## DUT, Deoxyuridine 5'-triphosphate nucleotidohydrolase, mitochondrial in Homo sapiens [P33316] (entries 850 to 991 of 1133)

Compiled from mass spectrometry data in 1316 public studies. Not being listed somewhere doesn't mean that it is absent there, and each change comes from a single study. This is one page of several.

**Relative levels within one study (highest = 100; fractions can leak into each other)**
- colorectal cancer cell lines culture medium 100, pancreatic cancer cell lines culture medium 68, lung cancer cell lines culture medium 67, cancer-associated fibroblasts culture medium 54
- Panc 10.05 cells 100, SW1990 cells 62, HPAC cells 61, PANC-1 cells 58, down to MIA PaCa-2 cells 43
- Jurkat cells 100, K562 cells 90, MCF7 cells 68, HEK293 cells 43, down to HepG2 cells 10
- PH5CM-LTb1 cells 100, PH5CH-LTm cells 98, HLE cells 91, PH5CH cells 80, down to Huh7 cells 9
- NCI-H1437 cells culture medium 100, NCI-H1975 cells culture medium 69, NCI-H23 cells culture medium 46
- PANC-1 cells 100, PANC-1 and stellate cell co-culture 87
- PANC-1 cells 100, PANC-1 and stellate cell co-culture 84
- A2780 cells 100, IGROV1 cells 61, ES-2 cells 50, JHOC-5 cells 45, down to KURAMOCHI cells 17
- bone marrow reticulocytes 100
- fractions of neural stem cells: cytosol 100, whole 83, nucleus 43
- K562 cells 100, MOLM-16 cells 69, NOMO-1 cells 40
- MDA-MB-231 cells 100, MCF10A cells 88, BT-549 cells 31
- fractions of HEK293T cells: whole 100, microsomes 71, REEP5-positive ER membrane vesicles 54
- fractions of MDA-MB-231 cells: large extracellular vesicles 100, motile vesicles 62, blebbisomes 59, small extracellular vesicles 22

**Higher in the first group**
- 22Rv1 prostate cancer cells vs benign RWPE-1 cells, both in MEM, in human 22Rv1 prostate cancer cells vs human RWPE-1 benign prostate epithelial cells: 1.8x (n=3)
- thalidomide-degrader-resistant vs parental, in human A1847 ovarian cancer cells: 1.7x (n=4)
- osteogenic induction for 14 days vs growth medium (day 0), mock control cells, in human ASC/TERT1 adipose-derived mesenchymal stem cells carrying an empty vector: 2.3x (n=3)
- SARS-CoV-2 infection vs mock, in primary human brain astrocytes cultured from healthy cortical tissue: 1.4x (n=3)
- HIV-1 and SARS-CoV-2 co-infection vs mock, in primary human brain astrocytes cultured from healthy cortical tissue: 1.4x (n=3)
- EBV infection (4 days) vs uninfected, in primary B cells isolated from human peripheral blood and cultured: 2.2x (n=3)
- 24 h after induction vs uninduced, both DMSO vehicle, in chromatin fraction of human BLaER1 cells: 1.8x (n=3)
- 50 µM morphine (24 h) vs untreated, in extracellular vesicles released by primary human brain microvascular endothelial cells grown in culture: 1.6x (n=3)
- DZNep vs vehicle, SARS-CoV-2 infected, in primary normal human bronchial epithelial cells (NHBE) grown in culture: 2.5x (n=6)
- SARS-CoV-2 infection (24 h) vs mock, in human Calu-3 cells: 1.5x (n=3)
- Torin vs DMSO, in cultured human cells (FamC set): 1.3x (n=4)
- active eosinophilic esophagitis vs controls without active disease, in esophageal biopsies from people: 1.6x (n=15)
- STIL vs FOXJ1-negative epithelium, in laser-microdissected epithelial cells from human fallopian tube lesions and high-grade serous carcinoma: 1.7x (n=8)
- 5 uM alpha-amanitin (24 h) vs DMSO control, in secretome (conditioned medium) of human Huh-7 cells: 1.4x (n=2)
- JC polyomavirus infection (day 14) vs mock infection, in small extracellular vesicles from the supernatant of human iPSC-derived astrocytes: 3.2x (n=4)
- JC polyomavirus infection (day 28) vs mock infection, in small extracellular vesicles from the supernatant of human iPSC-derived astrocytes: 7.7x (n=4)
- passage 0 vs day 17 of differentiation, in human induced pluripotent stem cells differentiated into keratinocytes in culture: 1.6x (n=5)
- chromophobe renal cell carcinoma tumour vs adjacent healthy kidney tissue, in adjacent non-tumour kidney tissue from patients with chromophobe renal cell carcinoma: 2.2x (n=10)
- day 34 vs day 22 of differentiation, in kidney organoids differentiated from human induced pluripotent stem cells: 1.6x (n=3)
- hepatocellular carcinoma tumor vs adjacent non-tumor tissue, in liver tissue from patients with hepatocellular carcinoma: 2.9x (n=124)
- hepatocellular carcinoma tumor vs matched adjacent non-tumor tissue, in liver tissue of hepatocellular carcinoma patients: 2.6x (n=8)
- hepatocellular carcinoma tumor vs adjacent non-tumorous liver, in immune cell-depleted cell pellets (tumor, hepatocyte and stromal cells) from liver tissue of patients with hepatocellular carcinoma: 2.8x (n=29)
- classical Hodgkin lymphoma cells vs germinal centre B cells, in laser-microdissected cells from FFPE lymph node tissue of a patient with composite lymphoma: 2.6x (n=4, technical repeats)
- classical Hodgkin lymphoma cells vs small lymphocytic lymphoma cells, in laser-microdissected cells from FFPE lymph node tissue of a patient with composite lymphoma: 3x (n=4, technical repeats)
- long-term estrogen-deprived (LTED) vs parental, both serum-starved and unstimulated, in human MCF7 breast cancer cells: 1.6x (n=3)
- actinomycin D (18 h) vs untreated, in human MDA-MB-231 breast cancer cells: 1.6x (n=5)
- acinar cell carcinoma vs normal, in formalin-fixed paraffin-embedded pancreas tissue from people: 2.5x (n=9)
- pancreatoblastoma vs normal, in formalin-fixed paraffin-embedded pancreas tissue from people: 3x (n=9)
- crenolanib vs PDGFB, in conditioned medium of human pancreatic stellate cells: 1.6x (n=3)
- STAU1 knockdown vs control, in human RD embryonal rhabdomyosarcoma cells: 1.5x (n=3)
- 48 h after enzymatic dissociation vs undissociated monolayer, in human induced pluripotent stem cell-derived retinal pigment epithelium monolayers: 2x (n=3)
- enlarged cells vs contact-inhibited cells, both in palbociclib for 6 days, in human RPE1 cells arrested in G1 with palbociclib: 1.3x (n=3)
- early-onset Alzheimer's disease vs age-matched cognitively unimpaired younger controls, in post-mortem middle temporal lobe grey matter from human donors: 2.1x (n=11)
- type B3 thymoma vs type A thymoma, in human thymus tissue: 3.6x (n=5)
- hTERT and SV40 T antigen immortalized vs wild type, in human TIG-3 diploid fibroblasts: 2.5x (n=4)
- hTERT and SV40 T antigen immortalized vs parental, in human TIG-3 diploid fibroblasts and lines derived from them: 2.3x (n=4)
- 32 °C vs 37 °C in CPSF6 knockdown cells, in human U-2 OS osteosarcoma cells: 1.6x (n=4)

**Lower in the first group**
- 6 Gy irradiation (48 h) vs untreated, in PBRM1 knockout cells, in human 1BR3-hTERT immortalized fibroblasts: 1.9x (n=2)
- PeS-9 (4 µM, 48 h) vs DMSO vehicle, in human 22Rv1 prostate cancer cells: 1.7x (n=3)
- ITM2B knockdown vs control, in migrasomes purified from human 786-O renal carcinoma cells: 1.8x (n=3)
- auranofin vs untreated control, in human A375 melanoma cells: 1.6x (n=3)
- actinomycin D + nutlin-3a vs untreated, in human A549 lung carcinoma cells (lysate): 6.8x (n=3)
- dexamethasone (1 µM, 48 h) vs untreated, in human A549 lung adenocarcinoma cells: 1.8x (n=4)
- cisplatin vs dimethylformamide vehicle, in human A549 lung carcinoma cells: 2.2x (n=5)
- 4 Gy ionizing radiation vs unirradiated, both control siRNA, in human A549 lung carcinoma cells: 1.7x (n=3)
- doxycycline-induced EWSR1-FLI1 knockdown vs untreated, in human A673 Ewing sarcoma cells with doxycycline-inducible EWSR1-FLI1 shRNA: 1.5x (n=3)
- TGS1 knockdown vs control shRNA, in human acute myeloid leukaemia cells: 2x (n=3)
- 7 days storage vs immediate processing, citrate tube, in large extracellular vesicles isolated from blood plasma of healthy adults: 130x (n=3)
- 100 µM paraquat (24 h) vs untreated, in primary human brain microvascular endothelial cells expanded in culture: 1.6x (n=3)
- DZNep vs vehicle, mock-infected, in primary normal human bronchial epithelial cells (NHBE) grown in culture: 1.6x (n=6)
- SARS-CoV-2 infection vs mock, both vehicle-treated, in primary normal human bronchial epithelial cells (NHBE) grown in culture: 3x (n=6)
- 20 µM E2 vs untreated, in human BT474 breast cancer cells: 2.1x (n=4)
- BT-549 triple-negative breast cancer cells vs non-tumorigenic MCF-10A cells, in human BT-549 breast cancer cells vs human MCF-10A breast epithelial cells: 2.8x (n=9)
- tazemetostat vs DMSO, wild-type HIV-1 infection, in human CD4+ T cells infected in vitro with wild-type HIV-1: 2x (n=6)
- day 43 vs day 0 of differentiation, in human cerebral organoids derived from stem cells: 1.4x (n=4)
- day 70 vs day 0 of differentiation, in human cerebral organoids derived from stem cells: 1.6x (n=4)
- day 120 vs day 0 of differentiation, in human cerebral organoids derived from stem cells: 1.6x (n=4)
- doxycycline-induced EWSR1-FLI1 knockdown vs untreated, in human CHLA-10 Ewing sarcoma cells with doxycycline-inducible EWSR1-FLI1 shRNA: 1.8x (n=3)
- doxycycline-induced EWSR1-ERG knockdown vs untreated, in human CHLA-25 Ewing sarcoma cells with doxycycline-inducible EWSR1-ERG shRNA: 2.2x (n=3)
- neurons vs neural progenitor cells, in cortical neurons differentiated from human induced pluripotent stem cells vs neural progenitor cells differentiated from human induced pluripotent stem cells: 3.4x (n=6)
- cortical organoids (IDMA medium) vs undifferentiated iPSCs, in 10-week cortical organoids differentiated from human induced pluripotent stem cells vs human induced pluripotent stem cells (UCLiOO017-A-1 line): 4.3x (n=3)
- cortical organoids (BrainPhys medium) vs undifferentiated iPSCs, in 10-week cortical organoids differentiated from human induced pluripotent stem cells vs human induced pluripotent stem cells (UCLiOO017-A-1 line): 6.2x (n=3)
- Torin plus ATR inhibitor vs Torin alone, in cultured human cells (FamC set): 1.3x (n=4)
- Torin plus ATR inhibitor vs Torin alone, in cultured human cells (FamB set): 1.5x (n=4)
- STM METTL3 inhibitor vs DMSO, in cultured human cells: 1.4x (n=4)
- 14 days of differentiation (PBS) vs undifferentiated, in human neural stem cells differentiated in culture for 14 days vs human neural stem cells in culture: 1.8x (n=3)
- 30 days of differentiation vs undifferentiated stem cells, in human neocortex-derived neuroepithelial stem cell cultures: 3.5x (n=3)
- 60 days of differentiation vs undifferentiated stem cells, in human neocortex-derived neuroepithelial stem cell cultures: 3x (n=3)
- 90 days of differentiation vs undifferentiated stem cells, in human neocortex-derived neuroepithelial stem cell cultures: 2.8x (n=3)
- 120 days of differentiation vs undifferentiated stem cells, in human neocortex-derived neuroepithelial stem cell cultures: 2.4x (n=2)
- embryoid bodies vs iPSCs, in embryoid bodies differentiated from human hi12 iPSCs vs human hi12 induced pluripotent stem cells: 1.8x (n=3)
- embryoid body differentiation vs undifferentiated stem cells, in embryoid bodies differentiated from human H9 embryonic stem cells vs human H9 embryonic stem cells: 1.6x (n=3)
- embryoid body differentiation vs undifferentiated stem cells, in embryoid bodies differentiated from human HS980 embryonic stem cells vs human HS980 embryonic stem cells: 1.6x (n=3)
- orthochromatic stage vs polychromatophilic stage, in FACS-sorted erythroid cells from in vitro differentiation of human CD34+ hematopoietic stem and progenitor cells: 1.8x (n=4)
- doxycycline-induced EWSR1-FLI1 knockdown vs untreated, in human EW-22 Ewing sarcoma cells with doxycycline-inducible EWSR1-FLI1 shRNA: 2.8x (n=3)
- doxycycline-induced EWSR1-ERG knockdown vs untreated, in human EW-3 Ewing sarcoma cells with doxycycline-inducible EWSR1-ERG shRNA: 1.7x (n=3)
- HSV-1 infection 48 h vs 0 h, in human gingival fibroblasts cultured in vitro: 1.6x (n=3)
- YRDC knockdown vs control knockdown, both in high threonine medium, in human GSC456 glioblastoma stem cells: 1.3x (n=4)
- V8 protease (24 h) vs vehicle control, in culture medium of human HaCaT keratinocytes: 1.6x (n=5)
- gefitinib-resistant HCC827/GR vs parental HCC827, in human HCC827 lung adenocarcinoma cells: 3.7x (n=3)
- TGFB1 (10 ng/mL, 48 h) vs untreated, in human HCCLM3 hepatocellular carcinoma cells: 1.7x (n=3)
- CSC-enriched spheroids in serum-free 3D culture vs adherent parental cells in serum-containing medium, in human HCT116 colorectal cancer cells: 5.9x (n=3)
- cPDS vs untreated, in human HEK293T cells: 1.7x (n=5)
- TIMMDC1 knockout vs wild type, in human HEK293T cells: 1.9x (n=3)
- MG132 vs DMSO in cysteine-free medium, in human HEK293T cells: 1.8x (n=4)
- day 11 vs day 7 of culture, in human hematopoietic stem cells cultured ex vivo: 1.9x (n=4)
- day 12 of hepatogenic differentiation vs day 0 undifferentiated, in human induced pluripotent stem cells undergoing hepatogenic differentiation: 7.9x (n=4)
- day 12 of HC3X differentiation vs day 0 undifferentiated, in human induced pluripotent stem cells undergoing hepatogenic differentiation: 26x (n=4)
- day 20 of HC3X differentiation vs day 0 undifferentiated, in human induced pluripotent stem cells undergoing hepatogenic differentiation: 24x (n=4)
- HNF4A DNA-binding domain deletion vs wild type, at day 9, in hepatic progenitor cells (day 9 of differentiation) derived from human embryonic stem cells: 1.6x (n=4)
- HNF4A SUMO consensus motif mutant (K365R, D367A) vs wild type, at day 9, in hepatic progenitor cells (day 9 of differentiation) derived from human embryonic stem cells: quantified only in Day 9 WT (n=4)
- venetoclax-azacitidine resistant subline vs parental, in human HL-60 acute myeloid leukemia cells: 2.2x (n=4)
- miR-940 overexpression vs control pre-miR transfection, in human HT-1080 fibrosarcoma cells: 2.6x (n=4)
- PHD2 and GSTP1 double knockout vs control, in human HT29 colorectal cancer cells: 2.7x (n=3)
- ionizing radiation-induced senescence vs proliferating cells, in human hTERT RPE-1 retinal pigment epithelial cells: 11x (n=4)
- day 7 vs day 0 of differentiation, in human imBMEP-A immortalized bone marrow erythroid progenitor cells: 4.3x (n=8)
- replicative senescent vs proliferative, both ATP-supplemented, in NP-40-insoluble fraction of human IMR90 lung fibroblasts: 1.6x (n=4)
- replicative senescent vs proliferative, in NP-40-soluble fraction of human IMR90 lung fibroblasts: 2.9x (n=4)
- replicative senescent vs proliferative, both ATP-supplemented, in NP-40-soluble fraction of human IMR90 lung fibroblasts: 2.5x (n=4)
- replicative senescent vs proliferative, in total lysate of human IMR90 lung fibroblasts: 2.8x (n=4)
- Inflachromene (5 days) vs untreated, in proliferative early-passage human IMR90 lung fibroblasts: 5.4x (n=3)
- serum starvation (0.01% FBS, 1 day) vs complete medium, in proliferative early-passage human IMR90 lung fibroblasts: 3.2x (n=3)
- replicative senescence vs proliferative cells, in human IMR90 lung fibroblasts: 1.9x (n=4)
- replicative senescence vs proliferative, in human IMR90 lung fibroblasts: 1.9x (n=4)
- replicative senescence vs proliferative, both treated with 8 uM Bortezomib for 4 h, in human IMR90 lung fibroblasts: 1.7x (n=4)
- induced hepatocytes vs iPSCs, both control, in induced hepatocytes differentiated from human iPSCs in culture vs human induced pluripotent stem cells: 7.3x (n=5)
- Ngn2-induced neurons (18 days) vs hiPSCs, in human hiPSC-derived Ngn2-induced neurons vs human hiPSCs: 7.3x (n=2)
- day 4 vs day 0 of neuronal differentiation, in H9 human embryonic stem cells differentiating into induced neurons by NGN2 induction: 1.3x (n=2)
- day 6 vs day 0 of neuronal differentiation, in H9 human embryonic stem cells differentiating into induced neurons by NGN2 induction: 1.6x (n=2)
- day 8 vs day 0 of neuronal differentiation, in H9 human embryonic stem cells differentiating into induced neurons by NGN2 induction: 2.1x (n=2)
- day 10 vs day 0 of neuronal differentiation, in H9 human embryonic stem cells differentiating into induced neurons by NGN2 induction: 1.9x (n=2)
- day 12 vs day 0 of neuronal differentiation, in H9 human embryonic stem cells differentiating into induced neurons by NGN2 induction: 2.2x (n=2)
- 9 days of differentiation vs undifferentiated iPSCs, in human iPSC-derived NGN2-induced glial-free excitatory neurons (igNeurons) differentiated from iPSCs: 13x (n=3)
- day 40 neurons vs undifferentiated iPSCs, in human iPSC-derived NGN2-induced glial-free excitatory neurons (igNeurons) differentiated from iPSCs: 6.9x (n=3)
- day 7 of neuronal induction vs undifferentiated iPSCs, in human iPSC-derived cells carrying doxycycline-inducible NGN2, cultured feeder-free: 9.1x (n=3)
- day 14 of neuronal induction vs undifferentiated iPSCs, in human iPSC-derived cells carrying doxycycline-inducible NGN2, cultured feeder-free: 4.5x (n=3)
- iPSC 201B7 vs parental dermal fibroblasts, in human induced pluripotent stem cells 201B7 vs human dermal fibroblasts HDF1388 in culture: 15x (n=3)
- day 60 vs day 5 of maturation, wild type, in human iPSC-derived cardiomyocytes: 5.9x (n=3)
- day 60 vs day 5 of maturation, cTnC D65A mutant, in human iPSC-derived cardiomyocytes: 9.9x (n=3)
- iPSC-derived endothelial cells (day 21) vs undifferentiated iPSCs, in human iPSC-derived endothelial cells vs human induced pluripotent stem cells: 5.4x (n=3)
- day 17 of differentiation vs day 0, in human induced pluripotent stem cells differentiated into keratinocytes in culture: 3.5x (n=5)
- LPS (24 h) vs unstimulated, in human iPSC-derived macrophages (KOLF2 line) differentiated in culture: 1.6x (n=3)
- day 7 of neuronal differentiation vs undifferentiated iPSCs, in human KOLF2.1J iPSCs differentiated into neurons in culture: 7x (n=5)
- day 10 of neuronal differentiation vs undifferentiated iPSCs, in human KOLF2.1J iPSCs differentiated into neurons in culture: 5.8x (n=5)
- day 14 of neuronal differentiation vs undifferentiated iPSCs, in human KOLF2.1J iPSCs differentiated into neurons in culture: 5.1x (n=5)
- day 21 of neuronal differentiation vs undifferentiated iPSCs, in human KOLF2.1J iPSCs differentiated into neurons in culture: 4.3x (n=5)
- day 28 of neuronal differentiation vs undifferentiated iPSCs, in human KOLF2.1J iPSCs differentiated into neurons in culture: 3.6x (n=5)
- day 5 vs day 0 of doxycycline-induced NGN3 differentiation, in human NGN3-inducible iPSC-derived neurons (NGN3m line) differentiated in culture: 3.3x (n=3)